ATP-dependent Clp protease proteolytic subunit-related protein 1, chloroplastic (CLPR1), Arabidopsis thaliana [Q9XJ35]

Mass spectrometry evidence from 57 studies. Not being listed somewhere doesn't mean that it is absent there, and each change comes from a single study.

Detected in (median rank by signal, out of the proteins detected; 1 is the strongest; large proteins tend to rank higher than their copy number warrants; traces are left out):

- shoot | no. 550 of 4400 (5 studies, 320 to 930)
- rosette | no. 610 of 3800 (3 studies, 550 to 1800)
- whole plant | no. 870 of 4600 (5 studies, 570 to 1200)
- leaf | no. 640 of 2300 (16 studies, middle half 530 to 830)
- seedling | no. 850 of 3900 (20 studies, middle half 760 to 1200)
- seedling (Arabidopsis thaliana with Actinacidiphila bryophytorum) | no. 830 of 2400 (1 study)
- seedling (Arabidopsis thaliana with Actinacidiphila cocklensis) | no. 860 of 2400 (1 study)
- root | no. 1900 of 5700 (4 studies, 1600 to 2300)
- leaf epidermis (Arabidopsis thaliana with Fusarium graminearum) | no. 1500 of 3600 (1 study)
- seed | no. 2700 of 7800 (1 study)
- dry seed | no. 1800 of 2800 (1 study)
- cultured cells | no. 2000 of 3100 (2 studies, 1700 to 2300)
- leaf epidermis | no. 2200 of 3700 (1 study)
- cell suspension culture | no. 2800 of 4800 (1 study)

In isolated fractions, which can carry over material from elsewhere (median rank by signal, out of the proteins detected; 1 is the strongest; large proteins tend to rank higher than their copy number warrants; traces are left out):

- seed, polysomes | no. 340 of 5300 (1 study)
- seed, monosomes | no. 470 of 6300 (1 study)
- leaf, ammonium sulfate fraction | no. 310 of 1300 (1 study)

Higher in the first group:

- 24 h white light vs 0 h (etiolated) [whole seedlings of Arabidopsis thaliana Col-0 grown 3 days in the dark]: 2-fold (n=3)
- 72 h white light vs 0 h (etiolated) [whole seedlings of Arabidopsis thaliana Col-0 grown 3 days in the dark]: 2.7-fold (n=3)
- 96 h white light vs 0 h (etiolated) [whole seedlings of Arabidopsis thaliana Col-0 grown 3 days in the dark]: 2.8-fold (n=3)
- light-grown vs dark-grown [Arabidopsis thaliana cell suspension cultures]: 1.5-fold (n=4)

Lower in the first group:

- 150 mM NaCl for 2 days vs untreated, in Col-0 [seedlings of Arabidopsis thaliana Col-0]: 1.6-fold (n=3)
- lincomycin vs untreated, in Col-0 [6-day-old Arabidopsis thaliana Col-0 seedlings]: 16-fold (n=3)
- lincomycin vs untreated, in gun1-102 mutant [6-day-old Arabidopsis thaliana gun1-102 mutant seedlings]: 14-fold (n=3)

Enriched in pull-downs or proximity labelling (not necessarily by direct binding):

- GFP-FREE1 pull-down vs GFP alone [anti-GFP pull-downs from Arabidopsis thaliana seedlings]: quantified only in GFP-FREE1 (n=3)
- SWP73A-YFP pull-down vs YFP-only control [anti-GFP pull-downs from three-week-old Arabidopsis thaliana plants]: 2.7-fold (n=6)
- AtMC3-GFP pull-down vs wild-type (no GFP) pull-down, both well-watered [anti-GFP pull-downs from 3-week-old Arabidopsis thaliana plants]: 4.5-fold (n=4)